# VSP1 (Vegetative storage protein 1), Arabidopsis thaliana

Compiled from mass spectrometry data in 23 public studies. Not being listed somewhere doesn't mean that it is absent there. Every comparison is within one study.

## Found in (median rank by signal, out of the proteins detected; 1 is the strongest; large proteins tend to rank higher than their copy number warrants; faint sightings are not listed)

• leaf epidermis	rank 330 of 3700 (1 study)
• leaf epidermis (Arabidopsis thaliana with Fusarium graminearum)	rank 690 of 3600 (1 study)
• mature pollen	rank 940 of 3700 (1 study)
• dry seed	rank 1000 of 2800 (1 study)
• root	rank 1600 of 5700 (4 studies, 870 to 3700)
• seedling	rank 1900 of 5600 (6 studies, 500 to 3900)
• whole plant	rank 2500 of 6500 (3 studies, 1000 to 3900)
• rosette	rank 2100 of 4600 (2 studies, 620 to 3600)
• shoot	rank 2500 of 5200 (4 studies, 1300 to 3700)
• seed	rank 3400 of 7800 (1 study)

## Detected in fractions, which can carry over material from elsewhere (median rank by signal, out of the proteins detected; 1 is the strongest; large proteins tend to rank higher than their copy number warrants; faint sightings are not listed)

• inflorescence, nuclei-enriched extract	rank 35 of 3200 (1 study)
• leaf, membranes	rank 330 of 1500 (1 study)

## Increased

• leaves of 5-week-old Arabidopsis thaliana Col-0 plants; 8 h high light vs normal light: 13-fold (n=4)
• leaves of 5-week-old Arabidopsis thaliana Col-0 plants; 8 h high light vs normal light, in deg1 mutant: quantified only in deg1 8 h HL (n=4)
• seedlings of Arabidopsis thaliana Col-0; 150 mM NaCl for 2 days vs untreated, in Col-0: 17-fold (n=3)
• seedlings of Arabidopsis thaliana bes1-D mutant; 150 mM NaCl for 2 days vs untreated, in bes1-D: 11-fold (n=3)

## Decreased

• roots of 14-day-old Arabidopsis thaliana seedlings grown on MS Gelzan plates; proUBQ10::sfGFP-MfnG (OMY-producing) vs wild type: 2.6-fold (n=3)
• rosettes of Arabidopsis thaliana plants; rve4/6/8 mutant vs wild type, both at ZT0: 2.8-fold (n=3)

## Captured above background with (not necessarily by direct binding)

• anti-GFP immunoprecipitates from nuclei of inflorescence meristems of Arabidopsis thaliana 35S:AP1-GR ap1 cal plants; FUL-GFP pull-down vs control anti-GFP IP without FUL-GFP: quantified only in IM FUL-GFP IP (n=2)
• m7GTP cap pull-downs from whole wild-type Col-0 Arabidopsis thaliana plants vs blank agarose bead pull-downs from whole wild-type Col-0 Arabidopsis thaliana plants; m7GTP cap pull-down vs blank agarose bead control, TuMV-infected: quantified only in WT TuMV cap (n=2)